== BSD domain-containing protein (At1g03350), Arabidopsis thaliana ==

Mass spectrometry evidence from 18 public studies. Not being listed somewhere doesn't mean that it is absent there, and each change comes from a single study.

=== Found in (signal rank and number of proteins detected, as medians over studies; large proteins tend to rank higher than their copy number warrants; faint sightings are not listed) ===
  whole plant | no. 2400 of 7700 (2 studies, 1900 to 2900)
  seedling | no. 2600 of 6000 (6 studies, 640 to 4100)
  leaf | no. 2200 of 4300 (1 study)
  cultured cells | no. 2200 of 3500 (1 study)
  cell suspension culture | no. 2900 of 4800 (1 study)
  root | no. 5000 of 7600 (3 studies, 4400 to 5200)

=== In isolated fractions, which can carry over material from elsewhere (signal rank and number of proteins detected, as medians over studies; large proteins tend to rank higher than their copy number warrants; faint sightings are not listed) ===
  hypocotyl, cytosol | no. 800 of 2900 (1 study)
  cell suspension culture, soluble fraction | no. 1700 of 6000 (1 study)

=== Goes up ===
  phosphate vs phosphite — Arabidopsis thaliana suspension cell cultures — 1.7-fold (n=4)
  nitrogen starvation vs control with nitrogen — Arabidopsis thaliana Col-0 plants — 1.6-fold (n=4)
  nitrogen starvation vs control with nitrogen, in atg5 knockout — Arabidopsis thaliana plants — 1.7-fold (n=4)
  nitrogen starvation vs control with nitrogen, in atg7 knockout — Arabidopsis thaliana plants — 2-fold (n=4)
  carbon starvation vs control with carbon, in atg8 nine-gene mutant — Arabidopsis thaliana plants — 1.5-fold (n=4)
  nitrogen starvation vs control with nitrogen, in atg8 nine-gene mutant — Arabidopsis thaliana plants — 1.5-fold (n=4)

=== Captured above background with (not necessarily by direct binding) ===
  BIN2-YFP-TurboID vs YFP-YFP-TurboID proximity labeling — transgenic Arabidopsis thaliana seedlings expressing TurboID fusions, grown 16 days on 14N or 15N medium — 5-fold (n=2)

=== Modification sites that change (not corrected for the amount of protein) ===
  K272 ubiquitination (K-ε-GG) (AT1G03350): dexamethasone (10 µM, 6 h, VND7 induction) vs mock, in VND7-VP16-GR line — 10-day-old Arabidopsis thaliana seedlings — 2.3-fold higher (n=4)